## Proteome of cultured Mycobacterium kansasii ATCC 12478 whole-cell lysate [1-263 of 791]

Mycobacterium kansasii is a slow-growing non-tuberculous mycobacterium that causes lung disease resembling tuberculosis. Whole-cell lysate from the reference strain ATCC 12478 was digested with trypsin, fractionated and analysed by data-dependent LC-MS/MS to catalogue its proteins and build a spectral library of species-specific peptides for identifying the organism.

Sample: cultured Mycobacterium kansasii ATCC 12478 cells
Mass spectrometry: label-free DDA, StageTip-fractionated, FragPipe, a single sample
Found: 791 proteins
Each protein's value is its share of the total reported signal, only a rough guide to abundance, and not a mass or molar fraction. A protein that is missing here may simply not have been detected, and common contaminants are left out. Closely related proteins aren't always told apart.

co-chaperone (WP_003418028) [15%]
chaperonin (WP_023370310) [8%]
molecular chaperone DnaK (WP_023370053) [6.7%]
meromycolate extension acyl carrier protein AcpM (WP_023365075) [5.8%]
integration host factor MihF (WP_015355818) [3.9%]
F0F1 ATP synthase subunit beta (WP_023366229) [2.6%]
class 1b ribonucleoside-diphosphate reductase subunit beta (WP_023372106) [2.2%]
DNA-directed RNA polymerase subunit alpha (WP_023371070) [1.9%]
DivIVA domain-containing protein (WP_023364804) [1.7%]
50S ribosomal protein L7/L12 (WP_023370846) [1.7%]
diacylglycerol acyltransferase/mycolyltransferase Ag85A (WP_023368863) [1.4%]
elongation factor Tu (WP_023370882) [1.4%]
electron transfer flavoprotein subunit beta/FixA family protein (WP_023372143) [1.3%]
30S ribosomal protein S11 (WP_023371066) [1.2%]
type I glutamate--ammonia ligase (WP_023364968) [1.1%]
NADP-dependent malic enzyme (WP_023366432) [1.1%]
type I glyceraldehyde-3-phosphate dehydrogenase (WP_023373247) [1.1%]
WP_023372571 [0.99%]
F0F1 ATP synthase subunit alpha (WP_023366233) [0.98%]
single-stranded DNA-binding protein (WP_023369154) [0.92%]
aconitate hydratase (WP_133163572) [0.9%]
cAMP-activated global transcriptional regulator CRP (WP_023368605) [0.89%]
DUF3117 domain-containing protein (WP_011211259) [0.76%]
DNA-directed RNA polymerase subunit beta (WP_103799442) [0.66%]
phosphopyruvate hydratase (WP_023367078) [0.65%]
bacterioferritin (WP_036394198) [0.65%]
transcription elongation factor (WP_036392673) [0.61%]
HU family DNA-binding protein (WP_023372192) [0.6%]
FHA domain-containing protein (WP_023364054) [0.6%]
isocitrate lyase (WP_023370377) [0.54%]
methylmalonyl-CoA mutase (WP_023373413) [0.48%]
2-oxoglutarate dehydrogenase, E2 component, dihydrolipoamide succinyltransferase (WP_023364946) [0.46%]
electron transfer flavoprotein subunit alpha/FixB family protein (WP_023372144) [0.45%]
3-hydroxybutyryl-CoA dehydrogenase (WP_023370379) [0.43%]
adenosylhomocysteinase (WP_023371561) [0.42%]
ribose-phosphate diphosphokinase (WP_023367092) [0.41%]
acetyl/propionyl/methylcrotonyl-CoA carboxylase subunit alpha (WP_023371461) [0.39%]
hypothetical protein (WP_023365582) [0.39%]
pyridoxal 5'-phosphate synthase lyase subunit PdxS (WP_232341748) [0.38%]
30S ribosomal protein S1 (WP_023373686) [0.36%]
30S ribosomal protein S9 (WP_023371103) [0.36%]
ATP-dependent protease ATP-binding subunit ClpC (WP_023368516) [0.34%]
elongation factor (WP_023370880) [0.34%]
acyl-CoA carboxylase subunit beta (WP_023371473) [0.33%]
nucleotide exchange factor (WP_023370055) [0.31%]
DNA-directed RNA polymerase subunit beta' (WP_023370856) [0.31%]
dihydrolipoyl dehydrogenase (WP_023370367) [0.31%]
acetolactate synthase (WP_023364038) [0.3%]
succinate dehydrogenase flavoprotein subunit (WP_023371360) [0.3%]
YajQ family cyclic di-GMP-binding protein (WP_023370632) [0.29%]
MoxR family ATPase (WP_023373359) [0.29%]
class 1b ribonucleoside-diphosphate reductase subunit alpha (WP_080674128) [0.29%]
translation elongation factor Ts (WP_023372328) [0.29%]
polyribonucleotide nucleotidyltransferase (WP_036391360) [0.28%]
30S ribosomal protein S2 (WP_023372327) [0.28%]
30S ribosomal protein S5 (WP_023370964) [0.27%]
glutamyl-tRNA reductase (WP_023370471) [0.26%]
class II fructose-bisphosphatase (WP_036445506) [0.26%]
inositol-3-phosphate synthase (WP_023369136) [0.26%]
peroxiredoxin (WP_023364174) [0.25%]
triose-phosphate isomerase (WP_023373251) [0.25%]
phage shock protein PspA (WP_023372536) [0.23%]
class II fumarate hydratase (WP_023366903) [0.23%]
30S ribosomal protein S10 (WP_003873519) [0.23%]
hypothetical protein (WP_036395231) [0.23%]
DUF3662 and FHA domain-containing protein (WP_023369072) [0.23%]
ATP-dependent chaperone ClpB (WP_023370081) [0.23%]
NADP-dependent phosphogluconate dehydrogenase (WP_023364080) [0.22%]
DUF58 domain-containing protein (WP_023368689) [0.22%]
acetyl-CoA C-acetyltransferase (WP_023366955) [0.22%]
DivIVA domain-containing protein (WP_036391957) [0.21%]
phosphomethylpyrimidine synthase ThiC (WP_023370252) [0.21%]
methionine adenosyltransferase (WP_023373131) [0.2%]
ribosome recycling factor (WP_023372356) [0.2%]
glucose-6-phosphate isomerase (WP_023367292) [0.2%]
30S ribosomal protein S7 (WP_023370878) [0.19%]
RNA-binding protein (WP_003878715) [0.18%]
universal stress protein (WP_023373708) [0.17%]
isocitrate lyase ICL2 (WP_023364297) [0.16%]
nitrogen regulatory protein P-II (WP_023372285) [0.16%]
30S ribosomal protein S3 (WP_023370930) [0.16%]
ketol-acid reductoisomerase (WP_099185093) [0.15%]
class II fructose-bisphosphate aldolase (WP_023370123) [0.15%]
transketolase (WP_023373281) [0.15%]
type I polyketide synthase (WP_036445427) [0.15%]
glucose-6-phosphate dehydrogenase (coenzyme-F420) (WP_023370199) [0.15%]
aminomethyl-transferring glycine dehydrogenase (WP_023364064) [0.15%]
acyl-CoA dehydrogenase (WP_023369798) [0.15%]
SDR family NAD(P)-dependent oxidoreductase (WP_023369513) [0.14%]
ribose-5-phosphate isomerase (WP_023365900) [0.13%]
acetate--CoA ligase (WP_023368594) [0.13%]
SufS family cysteine desulfurase (WP_023365580) [0.13%]
30S ribosomal protein S6 (WP_023369150) [0.13%]
SDR family oxidoreductase (WP_023368427) [0.13%]
energy-dependent translational throttle protein EttA (WP_023365930) [0.12%]
glutamine-hydrolyzing (WP_172836664) [0.12%]
citrate synthase (WP_023367439) [0.12%]
F0F1 ATP synthase subunit gamma (WP_023366231) [0.12%]
30S ribosomal protein S8 (WP_023370958) [0.12%]
succinate--CoA ligase subunit alpha (WP_023367274) [0.12%]
glycerol-3-phosphate dehydrogenase/oxidase (WP_023371407) [0.11%]
intein-containing DNA gyrase subunit A (WP_023369027) [0.11%]
acyl-ACP desaturase (WP_023367951) [0.11%]
DNA-binding protein WhiA (WP_099318757) [0.11%]
trypsin-like peptidase domain-containing protein (WP_023366461) [0.11%]
acetyl-CoA C-acetyltransferase (WP_036396090) [0.11%]
enoyl-CoA hydratase (WP_023366966) [0.11%]
3-hydroxyacyl-CoA dehydrogenase NAD-binding domain-containing protein (WP_023367533) [0.11%]
encapsulin (WP_023368041) [0.11%]
Diacylglycerol acyltransferase/mycolyltransferase Ag85B (fbpB) [0.1%]
malate synthase (WP_023364072) [0.1%]
catalase/peroxidase HPI (WP_023364424) [0.1%]
MogA/MoaB family molybdenum cofactor biosynthesis protein (WP_023367223) [0.1%]
succinate dehydrogenase iron-sulfur subunit (WP_023371358) [0.099%]
ADP-forming succinate--CoA ligase subunit beta (WP_023367276) [0.098%]
bifunctional o-acetylhomoserine/o-acetylserine sulfhydrylase (WP_023371302) [0.097%]
phosphoglycerate dehydrogenase (WP_023372179) [0.096%]
ferredoxin family protein (WP_036393293) [0.096%]
adenylosuccinate synthase (WP_023370137) [0.095%]
DNA polymerase III subunit beta (WP_023369018) [0.095%]
fumarate reductase/succinate dehydrogenase flavoprotein subunit (WP_023369806) [0.094%]
translation initiation factor IF-2 (WP_023372421) [0.093%]
transaldolase (WP_023373279) [0.093%]
DNA topoisomerase (ATP-hydrolyzing) subunit B (WP_023369023) [0.093%]
phosphoenolpyruvate carboxykinase (GTP) (WP_023369695) [0.092%]
chaperonin (WP_023371136) [0.092%]
RNA polymerase sigma factor (WP_036392083) [0.09%]
MaoC family dehydratase N-terminal domain-containing protein (WP_023370454) [0.09%]
dihydroxy-acid dehydratase (WP_023369633) [0.09%]
isoleucine--tRNA ligase (WP_023373525) [0.09%]
50S ribosomal protein L14 (WP_023370951) [0.09%]
single-stranded DNA-binding protein (WP_023369010) [0.089%]
transcription termination factor Rho (WP_023366253) [0.088%]
glucose-1-phosphate adenylyltransferase (WP_023366483) [0.088%]
translation initiation factor IF-1 (WP_003418601) [0.087%]
ribonuclease E/G (WP_036392588) [0.087%]
transcription termination/antitermination protein NusG (WP_023370810) [0.086%]
acyl-CoA carboxylase subunit beta (WP_023365081) [0.086%]
50S ribosomal protein L18 (WP_036391499) [0.085%]
argininosuccinate synthase (WP_023373763) [0.085%]
RNA polymerase-binding transcription factor CarD (WP_007166539) [0.085%]
4-hydroxy-2-oxovalerate aldolase (WP_023368391) [0.085%]
NADP-dependent isocitrate dehydrogenase (WP_023369205) [0.084%]
SPFH/Band 7/PHB domain protein (WP_023373379) [0.084%]
50S ribosomal protein L10 (WP_023370844) [0.083%]
histidinol dehydrogenase (WP_023373615) [0.082%]
thiolase family protein (WP_023366692) [0.082%]
30S ribosomal protein S4 (WP_023371068) [0.081%]
long-chain fatty acid--CoA ligase (WP_023364876) [0.08%]
MinD/ParA family protein (WP_023370550) [0.08%]
aspartate--tRNA ligase (WP_023373015) [0.08%]
UMP kinase (WP_023372355) [0.079%]
ABC transporter ATP-binding protein (WP_023370852) [0.078%]
hydroxymycolate synthase MmaA4 (WP_023370820) [0.078%]
NAD(P)/FAD-dependent oxidoreductase (WP_023364108) [0.077%]
DUF3107 domain-containing protein (WP_023371726) [0.076%]
50S ribosomal protein L6 (WP_023370960) [0.076%]
pyruvate kinase (WP_023373658) [0.075%]
iron-dependent transcriptional regulator IdeR (WP_023372597) [0.074%]
aminopeptidase N (WP_036392948) [0.073%]
DNA polymerase I (WP_099185132) [0.073%]
alpha-glucan family phosphorylase (WP_023366200) [0.072%]
pyruvate, phosphate dikinase (WP_160937993) [0.072%]
NADH-quinone oxidoreductase subunit (WP_023371903) [0.072%]
2-oxoacid:acceptor oxidoreductase subunit alpha (WP_023365881) [0.071%]
pyruvate dehydrogenase (acetyl-transferring), homodimeric type (WP_023365069) [0.07%]
acetolactate synthase large subunit (WP_023372173) [0.069%]
50S ribosomal protein L5 (WP_023370955) [0.069%]
ATP-dependent zinc metalloprotease FtsH (WP_023368530) [0.068%]
1,4-dihydroxy-2-naphthoyl-CoA synthase (WP_023370591) [0.068%]
3-isopropylmalate dehydrogenase (WP_023372180) [0.068%]
phosphoglycerate kinase (WP_023373249) [0.067%]
IMP dehydrogenase (WP_036391574) [0.067%]
50S ribosomal protein L25/general stress protein Ctc (WP_023367098) [0.067%]
50S ribosomal protein L22 (WP_023370928) [0.066%]
aspartate kinase (WP_023368708) [0.066%]
CTP synthase (WP_023373829) [0.064%]
WXG100 family type VII secretion target (WP_007172340) [0.063%]
iron-regulated nucleoid-associated protein Lsr2 (WP_023368518) [0.063%]
bacterial proteasome activator family protein (WP_023368835) [0.063%]
iron-sulfur cluster assembly accessory protein (WP_036393138) [0.062%]
acyl-CoA dehydrogenase (WP_023369840) [0.061%]
acetaldehyde dehydrogenase (acetylating) (WP_023368393) [0.061%]
molecular chaperone DnaJ (WP_023370057) [0.06%]
cold-shock protein (WP_023367495) [0.06%]
carbamoyl-phosphate synthase large subunit (WP_023373119) [0.059%]
50S ribosomal protein L23 (WP_023370924) [0.058%]
division/cell wall cluster transcriptional repressor MraZ (WP_023364840) [0.058%]
50S ribosomal protein L2 (WP_023370926) [0.058%]
Asp-tRNA(Asn)/Glu-tRNA(Gln) amidotransferase subunit (WP_023372168) [0.057%]
NDMA-dependent alcohol dehydrogenase (WP_036395447) [0.056%]
Asp-tRNA(Asn)/Glu-tRNA(Gln) amidotransferase subunit (WP_023372165) [0.055%]
WP_023366426 [0.055%]
50S ribosomal protein L3 (WP_023370920) [0.055%]
preprotein translocase subunit SecY (WP_023371004) [0.055%]
threonine synthase (WP_023366257) [0.054%]
proline--tRNA ligase (WP_023372415) [0.053%]
cell division protein FtsZ (WP_036393445) [0.052%]
2,3,4,5-tetrahydropyridine-2,6-dicarboxylate N-succinyltransferase (WP_023366515) [0.052%]
2-isopropylmalate synthase (WP_036394421) [0.052%]
(Fe-S)-binding protein (WP_023370014) [0.052%]
glycine--tRNA ligase (WP_023365621) [0.051%]
ATP-dependent Clp protease ATP-binding subunit ClpX (WP_023365883) [0.05%]
phosphoribosylformylglycinamidine cyclo-ligase (WP_023368017) [0.05%]
acyl-CoA dehydrogenase (WP_023371489) [0.05%]
TldD/PmbA family protein (WP_023365546) [0.05%]
transcriptional repressor LexA (WP_023372579) [0.05%]
50S ribosomal protein L19 (WP_023372313) [0.05%]
50S ribosomal protein L27 (WP_023365853) [0.049%]
DNA-directed RNA polymerase subunit omega (WP_023373127) [0.049%]
glutamate synthase large subunit (WP_023368911) [0.048%]
proteasome subunit beta (WP_036395975) [0.047%]
type I glutamate--ammonia ligase (WP_023364976) [0.047%]
50S ribosomal protein L11 (WP_023370812) [0.047%]
glutamate 5-kinase (WP_023365850) [0.047%]
bifunctional 3,4-dihydroxy-2-butanone-4-phosphate synthase/GTP cyclohydrolase II (WP_023373172) [0.046%]
cytochrome c oxidase subunit I (WP_036391883) [0.046%]
3-oxoacyl-ACP reductase (WP_023369794) [0.046%]
peptide chain release factor 2 (WP_023371968) [0.045%]
GDP-mannose 4,6-dehydratase (WP_023368563) [0.045%]
Ku protein (WP_023367334) [0.045%]
cobaltochelatase subunit CobN (WP_036396114) [0.045%]
threonine--tRNA ligase (WP_036392132) [0.044%]
glutamate synthase subunit beta (WP_023368910) [0.044%]
bifunctional glutamate N-acetyltransferase/amino-acid acetyltransferase ArgJ (WP_023373753) [0.044%]
adenylosuccinate lyase (WP_023368131) [0.044%]
50S ribosomal protein L1 (WP_023370814) [0.043%]
adenylate kinase (WP_023371006) [0.043%]
intein-containing Fe-S cluster assembly protein SufB (WP_023373317) [0.042%]
bifunctional nuclease family protein (WP_023364058) [0.042%]
glucose-6-phosphate dehydrogenase (WP_023373277) [0.042%]
proteasome ATPase (WP_036395977) [0.041%]
bifunctional methylenetetrahydrofolate dehydrogenase/methenyltetrahydrofolate cyclohydrolase (WP_023371280) [0.041%]
O-succinylhomoserine sulfhydrylase (WP_023370162) [0.041%]
class I SAM-dependent methyltransferase (WP_023369860) [0.04%]
phosphoribosylformylglycinamidine synthase subunit PurL (WP_023368034) [0.04%]
pyridoxal phosphate-dependent aminotransferase (WP_036394632) [0.04%]
NADH-dependent enoyl-ACP reductase InhA (WP_023373371) [0.04%]
acyl-ACP desaturase (WP_023366915) [0.04%]
serine/threonine-protein kinase PknG (WP_023370213) [0.039%]
diacylglycerol acyltransferase/mycolyltransferase Ag85C (WP_023369434) [0.039%]
succinyl-diaminopimelate desuccinylase (WP_023366513) [0.038%]
excinuclease ABC subunit UvrA (WP_023373716) [0.038%]
NADP-dependent isocitrate dehydrogenase (WP_023371304) [0.038%]
acyl-CoA dehydrogenase family protein (WP_023371941) [0.037%]
glutamate--tRNA ligase (WP_023372187) [0.037%]
succinate dehydrogenase/fumarate reductase iron-sulfur subunit (WP_023369804) [0.037%]
sigma-70 family RNA polymerase sigma factor (WP_160937730) [0.036%]
LLM class flavin-dependent oxidoreductase (WP_023364304) [0.036%]
leucyl aminopeptidase (WP_023364936) [0.036%]
polyketide synthase Pks13 (WP_023368859) [0.036%]
peptidylprolyl isomerase (WP_023369051) [0.035%]
phosphotriesterase (WP_023369760) [0.035%]
long-chain-fatty-acid--CoA ligase FadD2 (WP_023369838) [0.035%]
50S ribosomal protein L16 (WP_023370932) [0.034%]
dUTP diphosphatase (WP_023372625) [0.034%]
NADH-quinone oxidoreductase subunit B (WP_023371908) [0.034%]
S9 family peptidase (WP_036395486) [0.034%]
type I DNA topoisomerase (WP_023368568) [0.033%]
acetyl-CoA C-acetyltransferase (WP_023367535) [0.033%]
branched-chain amino acid aminotransferase (WP_023364930) [0.033%]
hydroxymethylbilane synthase (WP_023370472) [0.033%]
MaoC family dehydratase (WP_023371231) [0.032%]

Heat-shock chaperones dominate the top of the list: the small co-chaperone (GroES), the chaperonin GroEL and DnaK, which are also prominent antigens of mycobacteria. The meromycolate acyl carrier protein AcpM ranks close behind; it supplies the long chains of the mycolic acids that make up the mycobacterial cell envelope. The mycolyltransferase Ag85A, another envelope enzyme, and the glyoxylate-shunt enzyme isocitrate lyase are also well represented.